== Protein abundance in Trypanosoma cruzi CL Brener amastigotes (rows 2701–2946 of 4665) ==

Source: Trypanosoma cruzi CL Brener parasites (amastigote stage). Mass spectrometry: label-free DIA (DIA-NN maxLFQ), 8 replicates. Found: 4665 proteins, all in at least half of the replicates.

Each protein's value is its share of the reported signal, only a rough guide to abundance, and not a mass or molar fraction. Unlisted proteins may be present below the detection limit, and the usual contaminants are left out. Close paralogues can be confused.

Rank	Gene	Protein id	Protein name	Share (ppm)	Seen in
2701	Tc00.1047053506679.180	Q4E085	3-transmembrane protein A13	37	8/8
2702	Tc00.1047053509319.60	Q4D894	Endo/exonuclease Mre11, putative	37	8/8
2703	Tc00.1047053505807.110	Q4DQH9	Alkylglycerone-phosphate synthase	37	8/8
2704	Tc00.1047053510291.7	Q4CTM6	TPR-repeat-containing chaperone protein DnaJ, putative	37	8/8
2705	Tc00.1047053510655.40	Q4DFY6	Uncharacterized protein	37	8/8
2706	Tc00.1047053508711.40	Q4CZK9	Mitochondrial RNA binding protein	37	6/8
2707	ARPC1	Q4CTQ8	Actin-related protein 2/3 complex subunit	37	8/8
2708	Tc00.1047053507705.30	Q4CQQ1	Srp40 C-terminal domain-containing protein	37	8/8
2709	Tc00.1047053506629.150	Q4DQC9	Uncharacterized protein	37	4/8
2710	Tc00.1047053507811.120	Q4DDN2	Myosin heavy chain MYA2-related, putative	37	8/8
2711	Tc00.1047053507825.20	Q4CTW3	RNA helicase	37	7/8
2712	Tc00.1047053508899.30	Q4DMP9	Cleavage stimulation factor 50 kDa subunit	37	8/8
2713	Tc00.1047053506925.230	Q4E4M4	Uncharacterized protein	37	7/8
2714	Tc00.1047053506925.280	Q4E4M1	Ribosomal protein L23	37	8/8
2715	Tc00.1047053511167.119	Q4DHC6	DUF2779 domain-containing protein	37	7/8
2716	Tc00.1047053507711.150	Q4DZR3	Ubiquitin-like modifier-activating enzyme ATG7	37	8/8
2717	Tc00.1047053508461.400	Q4E4R9	Nucleoside diphosphate kinase, putative	36	8/8
2718	Tc00.1047053504071.40	Q4D756	Uncharacterized protein	36	8/8
2719	Tc00.1047053509153.110	Q4DLR9	TLDc domain-containing protein	36	8/8
2720	Tc00.1047053506247.250	Q4E130	EF-hand domain-containing protein	36	7/8
2721	Tc00.1047053510119.70	Q4CXH6	Protein kinase, putative	36	8/8
2722	Tc00.1047053510131.90	Q4D5H7	UmuC domain-containing protein	36	8/8
2723	Tc00.1047053508303.50	Q4DDZ4	AAA+ ATPase domain-containing protein	36	8/8
2724	Tc00.1047053506885.260	Q4E4H7	Uncharacterized protein	36	8/8
2725	Tc00.1047053506295.50	Q4DER1	Trypanosoma Tc-38 (p38) protein domain-containing protein	36	7/8
2726	Tc00.1047053510045.30	Q4CXN4	non-specific serine/threonine protein kinase	36	8/8
2727	Tc00.1047053506239.50	Q4D028	Palmitoyltransferase	36	8/8
2728	Tc00.1047053510119.50	Q4CXH8	U2A'/phosphoprotein 32 family A C-terminal domain-containing protein	36	5/8
2729	Tc00.1047053511661.20	Q4DIS1	Uncharacterized protein	36	8/8
2730	Tc00.1047053506679.80	Q4E096	Protein kinase, putative	36	8/8
2731	Tc00.1047053506135.70	Q4DAZ1	Uncharacterized protein	36	8/8
2732	Tc00.1047053510311.110	Q4DTF2	Uncharacterized protein	36	5/8
2733	Tc00.1047053441401.10	Q4CLJ4	Probable imidazolonepropionase	36	8/8
2734	Tc00.1047053509595.50	Q4D2B4	Ribonuclease II-like protein, putative	36	8/8
2735	Tc00.1047053506931.20	Q4D2M5	Uncharacterized protein	36	8/8
2736	Tc00.1047053504165.20	Q4CTK6	RRM domain-containing protein	36	8/8
2737	Tc00.1047053511237.130	Q4D7C1	Trans-sialidase, putative	36	8/8
2738	Tc00.1047053511529.68	Q4DMY8	Cyclin-dependent kinases regulatory subunit	36	8/8
2739	Tc00.1047053509829.20	Q4CLQ5	Isovaleryl-coA dehydrogenase, putative	36	5/8
2740	Tc00.1047053506389.70	Q4D2S6	Translation-associated element 2	36	8/8
2741	Tc00.1047053510647.60	Q4CTS4	Small GTP-binding protein, putative	36	8/8
2742	Tc00.1047053510731.20	Q4D7Q2	Uncharacterized protein	36	8/8
2743	Tc00.1047053506691.14	Q4D976	ATP-dependent DEAD/H RNA helicase, putative	36	8/8
2744	Tc00.1047053508879.170	Q4DXE1	Mitochondrial RNA binding complex 1 subunit domain-containing protein	36	8/8
2745	Tc00.1047053508881.40	Q4DMI2	Uncharacterized protein	36	8/8
2746	Tc00.1047053504017.40	Q4D100	Aminomethyltransferase	36	8/8
2747	Tc00.1047053508899.90	Q4DMP4	Uncharacterized protein	36	8/8
2748	Arp2	Q4D3L9	Actin-related protein 2	36	8/8
2749	Tc00.1047053507681.210	Q4DW33	Uncharacterized protein	36	8/8
2750	Tc00.1047053508797.29	Q4CPG5	BOP1 N-terminal domain-containing protein	36	8/8
2751	Tc00.1047053509777.30	Q4DIN1	Trans-sialidase, putative	36	8/8
2752	Tc00.1047053506725.70	Q4D960	Nodulin-like domain-containing protein	36	6/8
2753	Tc00.1047053509179.210	Q4DPY5	Rab-GAP TBC domain-containing protein	36	8/8
2754	Tc00.1047053503687.40	Q4CVB5	peptidylprolyl isomerase	36	7/8
2755	Tc00.1047053510055.150	Q4DMM7	Uncharacterized protein	36	8/8
2756	Tc00.1047053510285.70	Q4DIT1	Serine/threonine-protein kinase PLK	36	8/8
2757	Tc00.1047053509967.40	Q4DLP0	YbaK/aminoacyl-tRNA synthetase-associated domain-containing protein	36	8/8
2758	Tc00.1047053506025.60	Q4D1R9	dihydrolipoyllysine-residue succinyltransferase	35	8/8
2759	Tc00.1047053507517.130	Q4D8T1	RNA uridylyltransferase	35	8/8
2760	Tc00.1047053507011.40	Q4DUB3	Uncharacterized protein	35	7/8
2761	Tc00.1047053511727.145	Q4DY44	Ras-GAP domain-containing protein	35	8/8
2762	Tc00.1047053511517.90	Q4DMU2	Uncharacterized protein	35	8/8
2763	Tc00.1047053503617.10	Q4CXB8	cyclin-dependent kinase	35	8/8
2764	Tc00.1047053504625.10	Q4D684	Trans-splicing factor, putative	35	8/8
2765	Tc00.1047053504161.20	Q4CW15	Chromosome partition protein Smc	35	8/8
2766	Tc00.1047053506857.50	Q4D9J5	Rab-GAP TBC domain-containing protein	35	5/8
2767	Tc00.1047053507949.60	Q4DS12	Cytidyltransferase-like domain-containing protein	35	8/8
2768	Tc00.1047053509267.50	Q4DDK0	Small nuclear ribonucleoprotein component, putative	35	8/8
2769	Tc00.1047053510657.140	Q4DS25	CS domain-containing protein	35	8/8
2770	Tc00.1047053511277.630	Q4E5D0	Serine/threonine-protein phosphatase T	35	8/8
2771	Tc00.1047053504881.40	Q4D651	Uncharacterized protein	35	8/8
2772	Tc00.1047053510527.9	Q4CMU0	Kinesin, putative	35	7/8
2773	Tc00.1047053506755.240	Q4DWJ2	Uncharacterized protein	35	8/8
2774	Tc00.1047053507603.20	Q4DW27	Translation initiation factor eIF-2B alpha subunit, putative	35	8/8
2775	Tc00.1047053510659.257	Q4DVP1	1-alkyl-2-acetylglycerophosphocholine esterase	35	8/8
2776	Tc00.1047053510187.150	Q4E4D6	Guanylate kinase, putative	35	7/8
2777	Tc00.1047053506399.30	Q4D4H6	Calpain-like cysteine peptidase	35	8/8
2778	Tc00.1047053508153.220	Q4E668	SET domain-containing protein	35	8/8
2779	Tc00.1047053506989.309	Q4DW83	Uncharacterized protein	35	7/8
2780	Tc00.1047053507939.50	Q4CXK2	Uncharacterized protein	35	8/8
2781	Tc00.1047053504033.210	Q4DR63	Uncharacterized protein	35	8/8
2782	Tc00.1047053504109.100	Q4DR38	Uncharacterized protein	35	8/8
2783	Tc00.1047053510329.370	Q4E3H6	PIH1D1/2/3 CS-like domain-containing protein	35	8/8
2784	Tc00.1047053504109.20	Q4DR47	Nucleoporin	35	8/8
2785	Tc00.1047053503967.10	Q4CP66	Uncharacterized protein	35	8/8
2786	Tc00.1047053506195.190	Q4DXK7	IFT81 calponin homology domain-containing protein	35	8/8
2787	Tc00.1047053504013.50	Q4D6P4	Selenocysteine-tRNA-specific elongation factor, putative	35	8/8
2788	Tc00.1047053504003.50	Q4D1L6	Uncharacterized protein	35	7/8
2789	Tc00.1047053511751.70	Q4DVV8	TOG domain-containing protein	35	8/8
2790	Tc00.1047053508501.280	Q4DUT8	Uncharacterized protein	35	8/8
2791	Tc00.1047053511067.30	Q4CW17	transketolase	35	8/8
2792	Tc00.1047053506865.40	Q4D5Q3	Translation initiation factor eIF2B subunit beta	35	8/8
2793	Tc00.1047053506465.14	Q4D6M6	Uncharacterized protein	35	6/8
2794	Tc00.1047053503801.30	Q4CYE3	DNA repair protein RAD51 homolog	35	8/8
2795	Tc00.1047053507683.30	Q4D2X1	Uncharacterized protein	35	8/8
2796	Tc00.1047053508355.190	Q4E3A9	ethanolamine kinase	35	8/8
2797	Tc00.1047053511247.9	Q4CQ11	Uncharacterized protein	35	8/8
2798	Tc00.1047053506859.170	Q4DVF9	Uncharacterized protein	35	8/8
2799	Tc00.1047053508075.20	Q4CWC1	DNA repair protein, putative	35	7/8
2800	Tc00.1047053511465.20	Q4CPR4	Uncharacterized protein	35	7/8
2801	Tc00.1047053511253.10	Q4CWP1	Kinesin-like protein, putative	35	8/8
2802	Tc00.1047053510407.90	Q4D7D8	Serine hydroxymethyltransferase	35	8/8
2803	Tc00.1047053506755.80	Q4DWK8	Uncharacterized protein	35	8/8
2804	Tc00.1047053511537.30	Q4D4S8	Roc domain-containing protein	34	8/8
2805	Tc00.1047053508241.120	Q4DG23	Ribosomal RNA-processing protein 44	34	8/8
2806	Tc00.1047053503455.20	Q4CXE6	EF-hand domain-containing protein	34	8/8
2807	Tc00.1047053510691.30	Q4D1K8	Cyclic nucleotide-binding domain-containing protein	34	8/8
2808	Tc00.1047053511353.30	Q4CZN0	Sugar phosphate transporter domain-containing protein	34	8/8
2809	Tc00.1047053507615.73	Q4DN30	Importin N-terminal domain-containing protein	34	8/8
2810	Tc00.1047053511903.190	Q4DU76	STOP axonemal protein	34	8/8
2811	Tc00.1047053510901.140	Q4DXC1	SAM-dependent MTase RsmB/NOP-type domain-containing protein	34	8/8
2812	Tc00.1047053508707.220	Q4E254	Uncharacterized protein	34	8/8
2813	Tc00.1047053509611.150	Q4DK91	Uncharacterized protein	34	8/8
2814	Tc00.1047053507801.60	Q4DPL8	Pre-mRNA-processing factor 19	34	6/8
2815	Tc00.1047053508257.180	Q4DX40	Uncharacterized protein	34	8/8
2816	Tc00.1047053506925.500	Q4E4K2	Amino acid tansporter	34	7/8
2817	Tc00.1047053508815.80	Q4DMJ6	EF-hand domain-containing protein	34	8/8
2818	Tc00.1047053510481.90	Q4DBL4	Uncharacterized protein	34	6/8
2819	Tc00.1047053509587.10	Q4CQE0	DNA-directed DNA polymerase	34	8/8
2820	Tc00.1047053503477.30	Q4CUD6	Endonuclease/exonuclease/phosphatase domain-containing protein	34	8/8
2821	Tc00.1047053510187.430	Q4E4A8	Mismatch repair protein MSH6, putative	34	8/8
2822	Tc00.1047053511807.284	Q4E1B6	Carnitine O-palmitoyltransferase II, putative	34	8/8
2823	Tc00.1047053511277.420	Q4E5F2	Uncharacterized protein	34	8/8
2824	Tc00.1047053506679.160	Q4E087	Intraflagellar transport protein 122 homolog	34	8/8
2825	Tc00.1047053508919.80	Q4DL75	Uncharacterized protein	34	7/8
2826	Tc00.1047053506215.19	Q4CR91	Intraflagellar transport protein 140	34	8/8
2827	Tc00.1047053506825.60	Q4DZF6	Uncharacterized protein	34	8/8
2828	Tc00.1047053511065.36	Q4CQN9	PCIF1 WW domain-containing protein	34	8/8
2829	Tc00.1047053510519.70	Q4DEA9	Mitochondrial RNA binding complex 1 subunit	34	6/8
2830	Tc00.1047053506605.170	Q4DUW5	Nucleoside hydrolase, putative	34	8/8
2831	Tc00.1047053505163.20	Q4D2D5	Tripartite attachment complex protein 65	34	8/8
2832	Tc00.1047053509059.70	Q4D944	Uncharacterized protein	34	8/8
2833	Tc00.1047053511529.9	Q4DMZ4	Importin N-terminal domain-containing protein	34	8/8
2834	Tc00.1047053506661.150	Q4DHW9	Nascent polypeptide-associated complex subunit alpha-like UBA domain-containing protein	34	7/8
2835	Tc00.1047053510165.110	Q4D923	Retrotransposon hot spot (RHS) protein, putative	34	8/8
2836	Tc00.1047053511865.50	Q4D400	Dehydrogenase-like protein	34	8/8
2837	Tc00.1047053510657.30	Q4DS34	Phosphoinositide-binding protein, putative	34	8/8
2838	Tc00.1047053511867.140	Q4DKQ2	Acyl carrier protein	34	8/8
2839	Tc00.1047053506557.20	Q4CSI6	Endonuclease/exonuclease/phosphatase domain-containing protein	34	8/8
2840	Tc00.1047053507053.140	Q4DTJ1	Uncharacterized protein	34	8/8
2841	Tc00.1047053506657.40	Q4D426	ADP/ATP translocase, putative	34	8/8
2842	Tc00.1047053506779.20	Q4DME7	Uncharacterized protein	34	6/8
2843	Tc00.1047053509455.60	Q4DIC1	SURP motif domain-containing protein	34	8/8
2844	Tc00.1047053506435.290	Q4E306	Uncharacterized protein	34	8/8
2845	Tc00.1047053506177.30	Q4DHT9	RING-type E3 ubiquitin transferase	34	8/8
2846	Tc00.1047053511907.10	Q4DY85	Glycosyltransferase 61 catalytic domain-containing protein	34	8/8
2847	Tc00.1047053511211.150	Q4DTN0	Gamma-tubulin complex subunit, putative	34	8/8
2848	Tc00.1047053508737.70	Q4DTH7	Fatty acid desaturase, putative	34	8/8
2849	Tc00.1047053504035.70	Q4DI85	Cyclophilin, putative	34	8/8
2850	Tc00.1047053507623.50	Q4DF57	Oxidoreductase, putative	34	8/8
2851	Tc00.1047053508181.20	Q4DRA6	6-phosphofructo-2-kinase/fructose-2, 6-biphosphatase, putative	34	8/8
2852	Tc00.1047053511753.130	Q4DEU3	U3 small nuclear ribonucloprotein (SnRNP), putative	34	8/8
2853	Tc00.1047053511751.130	Q4DVV2	Small GTP-binding protein Rab28, putative	34	8/8
2854	Tc00.1047053508041.60	Q4CXW9	Eukaryotic release factor 3, putative	33	5/8
2855	Tc00.1047053510879.220	Q4DJW1	Rhodanese domain-containing protein	33	8/8
2856	Tc00.1047053511279.50	Q4CZY2	Uncharacterized protein	33	8/8
2857	Tc00.1047053507023.20	Q4DZ84	Uncharacterized protein	33	8/8
2858	Tc00.1047053511337.10	Q4CT18	J domain-containing protein	33	6/8
2859	Tc00.1047053504071.110	Q4D749	Ama1 protein, putative	33	8/8
2860	Tc00.1047053510879.210	Q4DJW2	DM10 domain-containing protein	33	8/8
2861	Tc00.1047053506221.30	Q4D8N2	protein-serine/threonine phosphatase	33	8/8
2862	Tc00.1047053507927.30	Q4D589	Antigen 2	33	6/8
2863	Tc00.1047053430605.10	Q4CUL2	Uncharacterized protein	33	5/8
2864	Tc00.1047053509599.130	Q4DP63	non-specific serine/threonine protein kinase	33	8/8
2865	Tc00.1047053508375.30	Q4D3W3	aspartate carbamoyltransferase	33	6/8
2866	Tc00.1047053504797.50	Q4DJ24	Enkurin domain-containing protein	33	8/8
2867	Tc00.1047053511023.10	Q4CM65	glutamate-5-semialdehyde dehydrogenase	33	8/8
2868	Tc00.1047053506297.80	Q4E0R0	Uncharacterized protein	33	8/8
2869	Tc00.1047053506445.100	Q4DHG1	Ubiquitin-fold modifier-conjugating enzyme 1	33	7/8
2870	Tc00.1047053509401.30	Q4CMU6	Cysteine peptidase, putative	33	8/8
2871	Tc00.1047053511817.90	Q4DYB8	Ribosomal protein L22p/L17e	33	8/8
2872	Tc00.1047053504077.40	Q4CUP9	Elongation factor 2	33	8/8
2873	Tc00.1047053508461.30	Q4E4W2	Ubiquinone biosynthesis O-methyltransferase, mitochondrial	33	7/8
2874	Tc00.1047053510311.170	Q4DTE6	Uncharacterized protein	33	8/8
2875	Tc00.1047053506537.299	Q4DZC9	Retrotransposon hot spot (RHS) protein, putative	33	8/8
2876	Tc00.1047053511517.120	Q4DMT8	Uncharacterized protein	33	7/8
2877	Tc00.1047053506855.260	Q4E1S0	thymidine kinase	33	8/8
2878	Tc00.1047053506297.120	Q4E0Q7	PUB domain-containing protein	33	8/8
2879	Tc00.1047053511753.70	Q4DEU9	Serine/threonine-protein kinase RIO2	33	8/8
2880	Tc00.1047053511229.39	Q4D456	Uncharacterized protein	33	8/8
2881	Tc00.1047053506363.110	Q4DAH8	RNA ligase (ATP)	33	8/8
2882	Tc00.1047053511133.10	Q4CVY9	NUP-1 protein	33	8/8
2883	Tc00.1047053506337.120	Q4DKX8	Small acidic protein	33	8/8
2884	Tc00.1047053507809.50	Q4DSS7	Uncharacterized protein	33	8/8
2885	Tc00.1047053504085.20	Q4D355	Ribosomal RNA-processing protein 43	33	8/8
2886	Tc00.1047053509127.20	Q4D8C4	Cilia- and flagella-associated protein 58 central coiled coil domain-containing protein	33	6/8
2887	Tc00.1047053504153.129	Q4E2S0	Uncharacterized protein	33	5/8
2888	Tc00.1047053507019.100	Q4DA46	Nuclear movement protein, putative	33	8/8
2889	Tc00.1047053511509.5	Q4D0N6	B box-type domain-containing protein	33	8/8
2890	Tc00.1047053416891.9	Q4CL54	Protein kinase, putative	32	8/8
2891	Tc00.1047053509215.10	Q4D2H0	DNA polymerase	32	8/8
2892	Tc00.1047053510421.150	Q4DXR6	Protein kinase, putative	32	8/8
2893	Tc00.1047053507521.120	Q4DNC3	Large ribosomal subunit protein mL46 N-terminal domain-containing protein	32	8/8
2894	Tc00.1047053510513.80	Q4D216	Hook complex protein, conserved	32	8/8
2895	Tc00.1047053506627.110	Q4D9C4	Phytanoyl-CoA dioxygenase	32	6/8
2896	Tc00.1047053506401.50	Q4E3T7	Malonyl-CoA decarboxylase, mitochondrial, putative	32	8/8
2897	Tc00.1047053507389.20	Q4D0I9	Uncharacterized protein	32	8/8
2898	Tc00.1047053508133.19	Q4CM29	Uncharacterized protein	32	4/8
2899	Tc00.1047053507209.40	Q4D156	Protein kinase, putative	32	7/8
2900	Tc00.1047053504797.100	Q4DJ19	35 kDa cyclophilin, putative	32	8/8
2901	Tc00.1047053511491.170	Q4DHN4	Sulfhydryl oxidase	32	8/8
2902	Tc00.1047053507681.40	Q4DW47	ENTH domain-containing protein	32	8/8
2903	Tc00.1047053509157.80	Q4DTD8	Heat shock protein-like protein, putative	32	7/8
2904	Tc00.1047053509099.80	Q4DNX8	Uncharacterized protein	32	8/8
2905	Tc00.1047053506249.70	Q4CX07	ABC transporter, putative	32	8/8
2906	Tc00.1047053508355.350	Q4E394	Leucine-rich repeat protein	32	8/8
2907	Tc00.1047053507669.110	Q4DRW0	Serine/threonine-protein phosphatase 4 regulatory subunit 4	32	7/8
2908	Tc00.1047053510167.29	Q4CUM5	Exosome complex exonuclease, putative	32	8/8
2909	Tc00.1047053506435.270	Q4E308	Acyltransferase, putative	32	8/8
2910	Tc00.1047053510149.70	Q4DHQ8	C2H2-type domain-containing protein	32	8/8
2911	ARPC2	Q4DKS9	Arp2/3 complex 34 kDa subunit	32	8/8
2912	Tc00.1047053511233.50	Q4DN69	Clp1 P-loop domain-containing protein	32	8/8
2913	Tc00.1047053506407.90	Q4DCV4	Uncharacterized protein	32	8/8
2914	Tc00.1047053506839.80	Q4DCU1	ribose-phosphate diphosphokinase	32	8/8
2915	Tc00.1047053510357.80	Q4DBV6	Uncharacterized protein	32	8/8
2916	Tc00.1047053511109.70	Q4DFN0	GRIP domain-containing protein	32	8/8
2917	Tc00.1047053507997.70	Q4D5R8	FAM91 N-terminal domain-containing protein	32	7/8
2918	Tc00.1047053509805.30	Q4E005	Uncharacterized protein	32	8/8
2919	Tc00.1047053504225.10	Q4CMB2	Peptidase S54 rhomboid domain-containing protein	32	8/8
2920	Tc00.1047053510741.150	Q4DRL1	Present in the outer mitochondrial membrane proteome 7	32	7/8
2921	Tc00.1047053506697.80	Q4D391	Uncharacterized protein	32	8/8
2922	Tc00.1047053507993.210	Q4E1V8	CNNM transmembrane domain-containing protein	32	6/8
2923	Tc00.1047053508469.20	Q4CW05	Uncharacterized protein	32	8/8
2924	Tc00.1047053508827.120	Q4DK35	Uncharacterized protein	32	4/8
2925	Tc00.1047053509331.110	Q4DQX8	Uncharacterized protein	32	8/8
2926	Tc00.1047053509979.150	Q4E2D4	Nitrilase, putative	32	8/8
2927	Tc00.1047053511169.20	Q4CNS1	Uncharacterized protein	32	8/8
2928	Tc00.1047053504153.340	Q4E2P9	ATP synthase regulation protein NCA2	32	7/8
2929	Tc00.1047053503939.70	Q4DLK6	Uncharacterized protein	32	7/8
2930	Tc00.1047053509795.40	Q4D3I9	Mechanosensitive ion channel MscS domain-containing protein	32	7/8
2931	Tc00.1047053508277.180	Q4E0X8	Mismatch repair protein MSH3, putative	32	8/8
2932	Tc00.1047053508901.20	Q4CP37	RNA-binding protein 4, putative	32	8/8
2933	Tc00.1047053504883.30	Q4D6L7	Pre-rRNA-processing protein Ipi1 N-terminal domain-containing protein	32	4/8
2934	Tc00.1047053508659.50	Q4CTJ8	non-specific serine/threonine protein kinase	32	8/8
2935	Tc00.1047053508263.30	Q4CUI8	Kinesin, putative	32	5/8
2936	Tc00.1047053506637.30	Q4DD05	Uncharacterized protein	32	8/8
2937	Tc00.1047053508543.110	Q4DSJ0	Uncharacterized protein	32	8/8
2938	Tc00.1047053511727.90	Q4DY50	V-type proton ATPase subunit a	32	8/8
2939	Tc00.1047053507023.110	Q4DZ75	Small GTP-binding protein Rab28, putative	32	8/8
2940	Tc00.1047053511293.90	Q4DDK6	Uncharacterized protein	32	8/8
2941	Tc00.1047053510877.55	Q4DPV4	Acyl-CoA binding protein, putative	32	8/8
2942	Tc00.1047053506673.69	Q4D6C5	PH domain-containing protein	32	7/8
2943	Tc00.1047053510729.130	Q4DWX1	DNA replication factor, putative	32	4/8
2944	Tc00.1047053507017.120	Q4DFD2	Ubiquitin hydrolase, putative	32	8/8
2945	Tc00.1047053510105.9	Q4DZV3	ATP-dependent DEAD/H RNA helicase, putative	32	8/8
2946	Tc00.1047053507053.40	Q4DTK1	Uncharacterized protein	32	8/8